## Fish oil diet and the lipidome of the tumor-bearing rat distal colon

Rats carrying colon tumors were fed either a fish oil diet or a diet without fish oil, and lipids were extracted from the distal colon and profiled by reversed-phase LC-MS in positive ion mode. Fish oil is rich in the omega-3 fatty acids eicosapentaenoic acid (20:5) and docosahexaenoic acid (22:6), which are incorporated into tissue lipids and can displace omega-6 fatty acids such as arachidonic acid (20:4). The study does not describe how the tumors arose.

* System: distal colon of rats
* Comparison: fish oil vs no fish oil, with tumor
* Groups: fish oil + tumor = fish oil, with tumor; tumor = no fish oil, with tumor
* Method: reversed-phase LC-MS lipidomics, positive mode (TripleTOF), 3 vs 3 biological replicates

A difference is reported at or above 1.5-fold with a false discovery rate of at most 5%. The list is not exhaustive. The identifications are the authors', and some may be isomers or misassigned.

Of 294 compounds tested, 34 were higher and 8 lower in “fish oil + tumor” than in “tumor”.

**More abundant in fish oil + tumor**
TG 58:12: 51×; TG 58:11: 42×; TG 60:11: 25×; DG 38:7: 18×; TG 52:7: 16×; PC 44:12: 15×; TG 56:9: 14×; TG 54:8: 12×; DG 36:6: 12×; TG 55:7: 12×; DG 34:6: 9.7×; TG 58:10: 9.4×; DG 34:5: 8.5×; TG 54:7: 8.1×; TG 60:13: 8×; TG 57:7: 7.6×; TG 56:8: 6.6×; TG 55:6: 6.6×; TG 52:6: 6.5×; TG 58:9: 6.5×; PC 36:6: 5.7×.
TG 57:6: 5×; LPE 20:5: 4.9×; TG 58:8: 4.8×; TG 56:7: 4.5×; TG 60:10: 4.5×; TG 58:7: 4.4×; DG 40:7: 4×; TG 53:6: 3.7×; PC 38:9: 3.4×; TG 51:4: 3.3×; TG 49:1: 3.1×; TG 53:5: 3×; PE 36:5: 2.9×.

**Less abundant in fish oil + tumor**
CE 22:4: 11×; LPC 22:4: 8×; LPC 24:4: 6.2×; PC 44:8: 5.4×; CE 20:2: 4.6×; CE 22:1: 4.6×; DG 40:4: 4×; LPC 20:4: 3.8×.

The largest increases are triglycerides and diglycerides with very high double-bond counts, such as TG 58:12 and DG 38:7, whose compositions fit chains of 20:5 and 22:6. Species carrying 20:4 or 22:4 chains, including LPC 20:4, LPC 22:4 and CE 22:4, fall, which fits omega-6 fatty acids being displaced. Some of the triglyceride signal may come from dietary fat in the mucosa or lumen rather than from colon cells.